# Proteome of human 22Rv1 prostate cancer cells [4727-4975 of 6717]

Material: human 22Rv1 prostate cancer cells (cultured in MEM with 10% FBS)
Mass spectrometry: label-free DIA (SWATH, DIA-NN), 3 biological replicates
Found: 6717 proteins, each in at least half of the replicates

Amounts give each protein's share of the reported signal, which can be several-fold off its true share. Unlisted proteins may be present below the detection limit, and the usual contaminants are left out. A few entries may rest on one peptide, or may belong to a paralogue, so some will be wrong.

symbol	abundance (ppm)	found_in
SPG7	17	3/3
RBMX2	17	3/3
TNK1	17	3/3
BLOC1S5	17	3/3
STEAP3	17	3/3
SLC30A6	17	3/3
KIFC1	17	3/3
DNTTIP1	17	3/3
PIK3C2A	17	3/3
UTP11	17	3/3
PPP1R9A	17	3/3
STAU2	17	3/3
PIK3C3	17	3/3
GOLM2	17	3/3
AKAP13	17	3/3
USP46	17	3/3
CBLL1	17	3/3
CA8	17	3/3
SLC30A5	17	3/3
MTA3	17	3/3
LYN	17	3/3
FCHO2	17	3/3
PICK1	17	3/3
OCLN	17	3/3
TBK1	17	3/3
MPP1	17	3/3
PHF2	17	3/3
BAK1	17	3/3
ATRN	17	3/3
CBX6	17	3/3
NEMP1	17	3/3
DIP2A	17	3/3
WDTC1	17	3/3
TSPAN14	17	3/3
VPS39	17	3/3
RHBDD2	17	3/3
XRCC4	17	3/3
UACA	17	3/3
KDM2A	17	3/3
ZC3H12B	17	3/3
POLA1	17	3/3
EIF4EBP1	17	3/3
ARL6IP1	17	3/3
TRMT61A	17	3/3
FN1	17	3/3
APLP2	17	3/3
OSBPL3	17	3/3
CTSC	17	3/3
PIP4K2B	17	3/3
PPTC7	17	3/3
KDM5C	17	3/3
SLC27A5	17	2/3
SLC30A1	17	3/3
SYNE2	17	3/3
CENPB	17	3/3
FAM114A1	17	3/3
TNIP1	17	3/3
VTI1A	17	3/3
ERBB2	17	3/3
DNAJC16	17	3/3
CPSF4	17	3/3
POMGNT1	17	3/3
DHX33	17	3/3
NDUFAF5	17	3/3
AGPAT2	17	3/3
CRYM	17	3/3
B4GALT1	17	3/3
SLC25A21	17	3/3
DYNLT1	17	3/3
NR2C1	17	3/3
TUBA1A	17	3/3
ELOVL1	17	3/3
SQSTM1	17	3/3
LRP1	17	3/3
RIPOR1	16	3/3
SUPT7L	16	3/3
USP3	16	3/3
PYROXD1	16	3/3
LAMC1	16	3/3
CRYZL1	16	3/3
TP53I3	16	3/3
IPO13	16	3/3
LAMB1	16	3/3
ABCA3	16	3/3
MGAT1	16	3/3
AMACR	16	3/3
DENND6A	16	3/3
ERO1B	16	3/3
WRN	16	3/3
CCDC9	16	3/3
MGRN1	16	3/3
FIGNL1	16	3/3
SMARCAL1	16	3/3
UTP18	16	3/3
ADPGK	16	3/3
EPHB4	16	3/3
USP33	16	3/3
SGPP1	16	3/3
ZMAT2	16	3/3
MCRIP1	16	3/3
MRPS18C	16	3/3
TBC1D22A	16	3/3
PSTPIP2	16	3/3
MED12	16	3/3
DAPK3	16	3/3
ARL6IP6	16	3/3
MTHFS	16	3/3
PRUNE2	16	3/3
SIRT1	16	3/3
TLN2	16	2/3
ZKSCAN1	16	3/3
PTPRA	16	3/3
BCAM	16	3/3
PDRG1	16	3/3
TFAP2A	16	3/3
PIK3R4	16	3/3
IRAK1	16	3/3
POGLUT3	16	3/3
PARD3	16	3/3
VRK2	16	3/3
PHLDB2	16	3/3
TRMT1	16	3/3
SPRED1	16	3/3
SPC25	16	3/3
RRP8	16	3/3
TMEM208	16	3/3
RAB3B	16	2/3
ALKBH7	16	3/3
YAP1	16	3/3
ECT2	16	3/3
FYCO1	16	3/3
CHTF18	16	3/3
RIF1	16	3/3
SETX	16	3/3
PPP1R9B	16	3/3
MAP4K5	16	3/3
MYO1E	16	3/3
SMG8	16	3/3
IFT22	16	3/3
CYP4F2	16	3/3
EXD2	16	3/3
PET100	16	3/3
SLC35A1	16	2/3
TRIM59	16	3/3
GPSM1	16	3/3
RBM23	16	3/3
ENOSF1	16	3/3
HGSNAT	16	3/3
LMBR1	16	3/3
TAF6	16	3/3
PRPF18	16	3/3
LCMT2	16	3/3
STAT6	16	3/3
PRRC2B	16	3/3
YIPF1	16	3/3
WIPF2	16	3/3
ERCC6L	16	3/3
PACSIN1	16	3/3
RSRC2	16	3/3
ZGPAT	16	2/3
MTHFSD	16	3/3
DTL	16	3/3
FSD1L	16	3/3
DOCK9	16	3/3
ARHGEF5	16	3/3
GPN1	16	3/3
GTF2H4	16	3/3
PPP3CB	16	3/3
FBXL20	16	3/3
SLC25A44	16	3/3
TMEM165	16	3/3
GNB1L	16	3/3
UNC119	16	3/3
ASAP2	16	3/3
LDB1	16	3/3
ASCC2	16	3/3
TPRG1L	16	3/3
RASA1	16	3/3
ADA	16	3/3
TMEM268	16	3/3
TRPT1	16	3/3
DST	16	3/3
STAP2	16	3/3
OVCA2	16	3/3
NOP53	16	3/3
RINT1	16	3/3
CHTF8	16	3/3
CEP76	16	3/3
EMC10	16	3/3
HOMER3	16	3/3
KCTD3	16	3/3
USP27X/USP22	16	3/3
N4BP1	15	3/3
ECD	15	3/3
GBA2	15	3/3
CAMKK2	15	3/3
MYL6B	15	3/3
SPIN1	15	3/3
TMEM179B	15	3/3
GGACT	15	3/3
SKP2	15	3/3
DNAJA4	15	3/3
SWAP70	15	3/3
TLCD1	15	3/3
INF2	15	3/3
ACOX3	15	3/3
RETREG3	15	3/3
TAOK2	15	3/3
FUT8	15	3/3
TAF5L	15	3/3
SCRN3	15	3/3
TSEN15	15	3/3
TMEM263	15	3/3
HAUS5	15	3/3
BCAP29	15	3/3
GNE	15	3/3
STARD10	15	3/3
UTP4	15	3/3
OMA1	15	3/3
KAT7	15	3/3
ASDURF	15	3/3
MFSD3	15	3/3
KIF3B	15	3/3
GDF15	15	3/3
TTC28	15	3/3
PLPP6	15	3/3
ANKRD52	15	3/3
MAP2K6	15	3/3
SYS1	15	3/3
YJU2	15	3/3
RBPJ	15	3/3
TMEM245	15	3/3
COMMD7	15	3/3
CNOT6	15	2/3
HERC1	15	3/3
ELF2	15	3/3
PPP3CC	15	3/3
MAZ	15	3/3
KBTBD2	15	3/3
SMG6	15	3/3
PEX19	15	3/3
MTMR9	15	3/3
APOD	15	3/3
MICU2	15	3/3
USP34	15	3/3
ZZEF1	15	3/3
TRAF6	15	3/3
SURF2	15	3/3
FBLIM1	15	3/3